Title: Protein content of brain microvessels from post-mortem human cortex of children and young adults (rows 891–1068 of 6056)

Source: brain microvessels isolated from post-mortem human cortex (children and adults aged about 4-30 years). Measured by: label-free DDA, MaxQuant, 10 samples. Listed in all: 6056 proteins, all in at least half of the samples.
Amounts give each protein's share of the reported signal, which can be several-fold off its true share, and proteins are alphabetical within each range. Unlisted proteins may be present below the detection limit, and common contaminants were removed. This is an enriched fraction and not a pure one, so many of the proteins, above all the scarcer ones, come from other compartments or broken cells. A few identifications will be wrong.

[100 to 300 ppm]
  Aconitate hydratase, mitochondrial (ACO2) [Q99798]  known location: mitochondrion
  Coatomer subunit delta (ARCN1) [P48444]  known location: cytoplasm and Golgi
  F-actin-capping protein subunit alpha-1 (CAPZA1) [P52907]  known location: cytoplasm and cytoskeleton
  Chromodomain-helicase-DNA-binding protein 4 (CHD4) [Q14839]  known location: nucleus and cytoplasm
  C-type lectin domain family 14 member A (CLEC14A) [Q86T13]  known location: membrane
  Coronin-7 (CORO7) [P57737]  known location: Golgi and cytoplasmic vesicle
  Cartilage acidic protein 1 (CRTAC1) [Q9NQ79]  known location: secreted and extracellular space
  ATP-dependent RNA helicase DHX15 (DHX15) [O43143]  known location: nucleus and nucleolus
  DnaJ homolog subfamily A member 1 (DNAJA1) [P31689]  known location: membrane and cytoplasm
  Aspartyl aminopeptidase (DNPEP) [Q9ULA0]  known location: cytoplasm
  Dedicator of cytokinesis protein 9 (DOCK9) [Q9BZ29]  known location: endomembrane system
  Interferon-induced, double-stranded RNA-activated protein kinase (EIF2AK2) [P19525]  known location: cytoplasm and nucleus
  Eukaryotic translation initiation factor 2 subunit 3 (EIF2S3/EIF2S3B) [P41091]  known location: cytoplasm and cytosol
  Fermitin family homolog 2 (FERMT2) [Q96AC1]  known location: cytoplasm and cell cortex
  ARF GTPase-activating protein GIT1 (GIT1) [Q9Y2X7]  known location: cytoplasm and synapse
  Golgi apparatus protein 1 (GLG1) [Q92896]  known location: Golgi and cytoplasm
  Glutathione S-transferase Mu 3 (GSTM3) [P21266]  known location: cytoplasm
  Integrin beta-6 (ITGB6) [P18564]  known location: cell membrane and cell junction
  LanC-like protein 2 (LANCL2) [Q9NS86]  known location: nucleus and cytoplasm
  Mitochondrial proton/calcium exchanger protein (LETM1) [O95202]  known location: mitochondrion
  Melanotransferrin (MELTF) [P08582]  known location: cell membrane
  Lactadherin (MFGE8) [Q08431]  known location: membrane and secreted
  Malectin (MLEC) [Q14165]  known location: endoplasmic reticulum
  C-1-tetrahydrofolate synthase, cytoplasmic (MTHFD1) [P11586]  known location: cytoplasm
  Myelin expression factor 2 (MYEF2) [Q9P2K5]  known location: nucleus
  Neurofascin (NFASC) [O94856]  known location: cell membrane and cell junction
  Nucleolar protein 58 (NOP58) [Q9Y2X3]  known location: nucleus and nucleolus
  Palladin (PALLD) [Q8WX93]  known location: cytoplasm and cytoskeleton
  PALM2-AKAP2 fusion protein (PALM2AKAP2) [Q9Y2D5]  known location: apical cell membrane
  cAMP-dependent protein kinase type II-alpha regulatory subunit (PRKAR2A) [P13861]  known location: cytoplasm and cell membrane
  26S proteasome regulatory subunit 8 (PSMC5) [P62195]  known location: cytoplasm and nucleus
  26S proteasome regulatory subunit 10B (PSMC6) [P62333]  known location: cytoplasm and nucleus
  26S proteasome non-ATPase regulatory subunit 1 (PSMD1) [Q99460]
  Prostacyclin synthase (PTGIS) [Q16647]  known location: endoplasmic reticulum
  Large ribosomal subunit protein eL28 (RPL28) [P46779]  known location: cytoplasm
  Large ribosomal subunit protein eL31 (RPL31) [P62899]  known location: cytoplasm
  Small ribosomal subunit protein uS8 (RPS15A) [P62244]  known location: cytoplasm and nucleus
  Small ribosomal subunit protein eS21 (RPS21) [P63220]  known location: cytoplasm and cytosol
  Small COPII coat GTPase SAR1A (SAR1A) [Q9NR31]  known location: endoplasmic reticulum and Golgi
  Saccharopine dehydrogenase-like oxidoreductase (SCCPDH) [Q8NBX0]
  Splicing factor 3B subunit 2 (SF3B2) [Q13435]  known location: nucleus
  Solute carrier family 12 member 7 (SLC12A7) [Q9Y666]  known location: cell membrane
  Extracellular superoxide dismutase [Cu-Zn] (SOD3) [P08294]  known location: secreted and extracellular space
  Single-stranded DNA-binding protein, mitochondrial (SSBP1) [Q04837]  known location: mitochondrion
  Transmembrane 9 superfamily member 3 (TM9SF3) [Q9HD45]  known location: membrane
  Thioredoxin domain-containing protein 5 (TXNDC5) [Q8NBS9]  known location: endoplasmic reticulum
  Vesicle-associated membrane protein-associated protein B/C (VAPB) [O95292]  known location: endoplasmic reticulum

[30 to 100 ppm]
  Acetyl-CoA acetyltransferase, mitochondrial (ACAT1) [P24752]  known location: mitochondrion
  ATP-citrate synthase (ACLY) [P53396]  known location: cytoplasm and cytosol
  Aldo-keto reductase family 1 member C1 (AKR1C1) [Q04828]  known location: cytoplasm and cytosol
  Methylmalonate-semialdehyde/malonate-semialdehyde dehydrogenase [acylating], mitochondrial (ALDH6A1) [Q02252]  known location: mitochondrion
  Rabankyrin-5 (ANKFY1) [Q9P2R3]  known location: cytoplasm and endosome membrane
  AP-1 complex subunit beta-1 (AP1B1) [Q10567]  known location: Golgi and cytoplasmic vesicle
  AP-2 complex subunit sigma (AP2S1) [P53680]  known location: cell membrane and membrane
  Rho guanine nucleotide exchange factor 12 (ARHGEF12) [Q9NZN5]  known location: cytoplasm and membrane
  Rho guanine nucleotide exchange factor 17 (ARHGEF17) [Q96PE2]
  Rho guanine nucleotide exchange factor 7 (ARHGEF7) [Q14155]  known location: cell junction and focal adhesion
  AT-rich interactive domain-containing protein 2 (ARID2) [Q68CP9]  known location: nucleus
  ATPase family AAA domain-containing protein 3A (ATAD3A) [Q9NVI7]  known location: mitochondrion
  Atlastin-1 (ATL1) [Q8WXF7]  known location: endoplasmic reticulum and Golgi
  Barrier-to-autointegration factor (BANF1) [O75531]  known location: nucleus and chromosome
  BRO1 domain-containing protein BROX (BROX) [Q5VW32]  known location: nucleus
  Complement C3 (C3) [P01024]  known location: secreted and cell surface
  Complement C4-A (C4A) [P0C0L4]  known location: secreted and synapse
  CaM kinase-like vesicle-associated protein (CAMKV) [Q8NCB2]  known location: cell membrane and cytoplasmic vesicle membrane
  Caskin-2 (CASKIN2) [Q8WXE0]  known location: cytoplasm
  Leukocyte surface antigen CD47 (CD47) [Q08722]  known location: cell membrane
  UMP-CMP kinase 2, mitochondrial (CMPK2) [Q5EBM0]  known location: mitochondrion
  Coronin-1C (CORO1C) [Q9ULV4]  known location: cell membrane and cell projection
  Cytochrome c oxidase subunit 5B, mitochondrial (COX5B) [P10606]  known location: mitochondrion
  Cytochrome c oxidase subunit 6B1 (COX6B1) [P14854]  known location: mitochondrion
  Cold shock domain-containing protein E1 (CSDE1) [O75534]  known location: cytoplasm and stress granule
  Casein kinase II subunit alpha' (CSNK2A2) [P19784]  known location: nucleus and cytoplasm
  Cysteine and glycine-rich protein 1 (CSRP1) [P21291]  known location: nucleus
  Cytochrome b5 (CYB5A) [P00167]  known location: endoplasmic reticulum and microsome membrane
  Disheveled-associated activator of morphogenesis 2 (DAAM2) [Q86T65]
  Probable ATP-dependent RNA helicase DDX6 (DDX6) [P26196]  known location: cytoplasm and p-body
  2,4-dienoyl-CoA reductase [(3E)-enoyl-CoA-producing], mitochondrial (DECR1) [Q16698]  known location: mitochondrion
  Dedicator of cytokinesis protein 6 (DOCK6) [Q96HP0]  known location: cytoplasm and perinuclear region
  Dysferlin (DYSF) [O75923]  known location: cell membrane and sarcolemma
  EH domain-containing protein 1 (EHD1) [Q9H4M9]  known location: recycling endosome membrane and early endosome membrane
  Eukaryotic translation initiation factor 3 subunit F (EIF3F) [O00303]  known location: cytoplasm
  ELKS/Rab6-interacting/CAST family member 1 (ERC1) [Q8IUD2]  known location: cytoplasm and cytoskeleton
  Enhancer of rudimentary homolog (ERH) [P84090]  known location: nucleus
  RNA-binding protein EWS (EWSR1) [Q01844]  known location: nucleus and cytoplasm
  Exocyst complex component 4 (EXOC4) [Q96A65]  known location: midbody and midbody ring
  Ezrin (EZR) [P15311]  known location: apical cell membrane and cell projection
  Junctional adhesion molecule A (F11R) [Q9Y624]  known location: cell junction and tight junction
  FAS-associated factor 2 (FAF2) [Q96CS3]  known location: cytoplasm and lipid droplet
  Fatty acid synthase (FASN) [P49327]  known location: cytoplasm and melanosome
  Ubiquitin-like FUBI-ribosomal protein eS30 fusion protein (FAU) [P62861]  known location: cytoplasm and nucleus
  FH1/FH2 domain-containing protein 1 (FHOD1) [Q9Y613]  known location: cytoplasm and cytoskeleton
  Fascin (FSCN1) [Q16658]  known location: cytoplasm and cytosol
  Tyrosine-protein kinase Fyn (FYN) [P06241]  known location: cytoplasm and nucleus
  Ras GTPase-activating protein-binding protein 2 (G3BP2) [Q9UN86]  known location: cytoplasm and stress granule
  Galactokinase (GALK1) [P51570]
  Neuromodulin (GAP43) [P17677]  known location: cell membrane and cell projection
  Growth arrest-specific protein 7 (GAS7) [O60861]  known location: cytoplasm
  Glutamine synthetase (GLUL) [P15104]  known location: cytoplasm and cytosol
  Guanine nucleotide-binding protein G(i) subunit alpha-1 (GNAI1) [P63096]  known location: nucleus and cytoplasm
  Guanine nucleotide-binding protein-like 1 (GNL1) [P36915]
  Aspartate aminotransferase, mitochondrial (GOT2) [P00505]  known location: mitochondrion and cell membrane
  Histone deacetylase 7 (HDAC7) [Q8WUI4]  known location: nucleus and cytoplasm
  High mobility group protein HMG-I/HMG-Y (HMGA1) [P17096]  known location: nucleus and chromosome
  Intercellular adhesion molecule 5 (ICAM5) [Q9UMF0]  known location: membrane
  IQ motif and SEC7 domain-containing protein 1 (IQSEC1) [Q6DN90]  known location: cytoplasm and nucleus
  Integrin alpha-3 (ITGA3) [P26006]  known location: cell membrane and cell projection
  Integrin alpha-V (ITGAV) [P06756]  known location: cell membrane and cell junction
  Lysosome-associated membrane glycoprotein 1 (LAMP1) [P11279]  known location: lysosome and endosome membrane
  L-lactate dehydrogenase A chain (LDHA) [P00338]  known location: cytoplasm
  Lon protease homolog, mitochondrial (LONP1) [P36776]  known location: mitochondrion
  Lipolysis-stimulated lipoprotein receptor (LSR) [Q86X29]  known location: cell membrane and cell junction
  Microtubule-associated protein 1S (MAP1S) [Q66K74]  known location: nucleus and cytoplasm
  Mitochondrial amidoxime reducing component 2 (MTARC2) [Q969Z3]  known location: mitochondrion and peroxisome
  Mitochondrial carrier homolog 1 (MTCH1) [Q9NZJ7]  known location: mitochondrion
  Serine/threonine-protein kinase mTOR (MTOR) [P42345]  known location: lysosome and endoplasmic reticulum
  Unconventional myosin-Id (MYO1D) [O94832]  known location: cytoplasm and perikaryon
  BOS complex subunit NCLN (NCLN) [Q969V3]  known location: endoplasmic reticulum
  Protein NDRG1 (NDRG1) [Q92597]  known location: cytoplasm and cytosol
  NADH dehydrogenase [ubiquinone] 1 alpha subcomplex subunit 10, mitochondrial (NDUFA10) [O95299]  known location: mitochondrion
  NADH dehydrogenase [ubiquinone] 1 alpha subcomplex subunit 5 (NDUFA5) [Q16718]  known location: mitochondrion
  NADH dehydrogenase [ubiquinone] 1 alpha subcomplex subunit 8 (NDUFA8) [P51970]  known location: mitochondrion
  NADH dehydrogenase [ubiquinone] 1 beta subcomplex subunit 10 (NDUFB10) [O96000]  known location: mitochondrion
  NADH dehydrogenase [ubiquinone] 1 beta subcomplex subunit 8, mitochondrial (NDUFB8) [O95169]  known location: mitochondrion
  NADH dehydrogenase [ubiquinone] 1 beta subcomplex subunit 9 (NDUFB9) [Q9Y6M9]  known location: mitochondrion
  Nucleoside diphosphate kinase B (NME2/NME2P1) [P22392]  known location: cytoplasm and cell projection
  BOS complex subunit NOMO2 (NOMO2/NOMO3) [Q5JPE7]  known location: endoplasmic reticulum
  Nuclear pore membrane glycoprotein 210 (NUP210) [Q8TEM1]  known location: nucleus and nuclear pore complex
  ProSAAS (PCSK1N) [Q9UHG2]  known location: secreted and Golgi
  Phosphatidylethanolamine-binding protein 1 (PEBP1) [P30086]  known location: cytoplasm
  Phytanoyl-CoA hydroxylase-interacting protein (PHYHIP) [Q92561]
  Phosphatidylinositol 4,5-bisphosphate 3-kinase catalytic subunit beta isoform (PIK3CB) [P42338]  known location: cytoplasm and nucleus
  Plakophilin-4 (PKP4) [Q99569]  known location: cell junction and desmosome
  Plexin-A1 (PLXNA1) [Q9UIW2]  known location: cell membrane
  Protein phosphatase 1 regulatory subunit 12A (PPP1R12A) [O14974]  known location: cytoplasm and cytoskeleton
  cAMP-dependent protein kinase type I-alpha regulatory subunit (PRKAR1A) [P10644]  known location: cell membrane
  Major prion protein (PRNP) [P04156]  known location: cell membrane and Golgi
  Pre-mRNA-processing factor 19 (PRPF19) [Q9UMS4]  known location: nucleus and nucleoplasm
  PC4 and SFRS1-interacting protein (PSIP1) [O75475]  known location: nucleus
  26S proteasome regulatory subunit 6A (PSMC3) [R4GNH3]
  26S proteasome regulatory subunit 6B (PSMC4) [P43686]  known location: cytoplasm and nucleus
  26S proteasome non-ATPase regulatory subunit 11 (PSMD11) [O00231]  known location: nucleus and cytoplasm
  26S proteasome non-ATPase regulatory subunit 3 (PSMD3) [O43242]
  Focal adhesion kinase 1 (PTK2) [Q05397]  known location: cell junction and focal adhesion
  Paxillin (PXN) [P49023]  known location: cytoplasm and cytoskeleton
  Ras-related protein Rab-35 (RAB35) [Q15286]  known location: cell membrane and membrane
  Ras-related protein Rab-3D (RAB3D) [O95716]  known location: cell membrane
  Histone-binding protein RBBP4 (RBBP4) [Q09028]  known location: nucleus and chromosome
  Reticulocalbin-1 (RCN1) [Q15293]  known location: endoplasmic reticulum
  Rho-related GTP-binding protein RhoB (RHOB) [P62745]  known location: late endosome membrane and cell membrane
  Large ribosomal subunit protein eL34 (RPL34) [P49207]  known location: cytoplasm and cytosol
  Small ribosomal subunit protein eS24 (RPS24) [P62847]  known location: cytoplasm and nucleus
  Reticulon-3 (RTN3) [O95197]  known location: endoplasmic reticulum and Golgi
  Syntenin-1 (SDCBP) [O00560]  known location: cell junction and focal adhesion
  Protein transport protein Sec24C (SEC24C) [P53992]  known location: cytoplasmic vesicle and copii-coated vesicle membrane
  Protein transport protein Sec61 subunit alpha isoform 1 (SEC61A1) [P61619]  known location: endoplasmic reticulum
  SH3 and multiple ankyrin repeat domains protein 3 (SHANK3) [Q9BYB0]  known location: cytoplasm and postsynaptic density
  S-phase kinase-associated protein 1 (SKP1) [P63208]
  Sarcolemmal membrane-associated protein (SLMAP) [Q14BN4]  known location: cell membrane and sarcolemma
  Smoothelin (SMTN) [P53814]  known location: cytoplasm and cytoskeleton
  U5 small nuclear ribonucleoprotein 40 kDa protein (SNRNP40) [Q96DI7]  known location: nucleus
  Small nuclear ribonucleoprotein Sm D1 (SNRPD1) [P62314]  known location: cytoplasm and cytosol
  Small nuclear ribonucleoprotein Sm D2 (SNRPD2) [P62316]  known location: cytoplasm and cytosol
  Small nuclear ribonucleoprotein G (SNRPG/SNRPGP15) [P62308]  known location: cytoplasm and cytosol
  Sorting nexin-18 (SNX18) [Q96RF0]  known location: endomembrane system and endosome membrane
  Sorting nexin-3 (SNX3) [O60493]  known location: early endosome and cytoplasmic vesicle
  Stabilin-1 (STAB1) [Q9NY15]  known location: membrane
  Sulfotransferase 1A4 (SULT1A4/SULT1A3) [P0DMN0]  known location: cytoplasm
  Nesprin-1 (SYNE1) [Q8NF91]  known location: nucleus and cytoplasm
  Synaptojanin-1 (SYNJ1) [O43426]  known location: cytoplasm and perinuclear region
  Transgelin-3 (TAGLN3) [Q9UI15]
  Thyroid hormone receptor-associated protein 3 (THRAP3) [Q9Y2W1]  known location: nucleus and nucleoplasm
  Tropomodulin-2 (TMOD2) [Q9NZR1]  known location: cytoplasm and cytoskeleton
  E3 ubiquitin/ISG15 ligase TRIM25 (TRIM25) [Q14258]  known location: cytoplasm and stress granule
  Regulator of nonsense transcripts 1 (UPF1) [Q92900]  known location: cytoplasm and p-body
  Valine--tRNA ligase (VARS1) [P26640]
  Vitronectin (VTN) [P04004]  known location: secreted and extracellular space
  Tyrosine-protein kinase Yes (YES1) [P07947]  known location: cell membrane and cytoplasm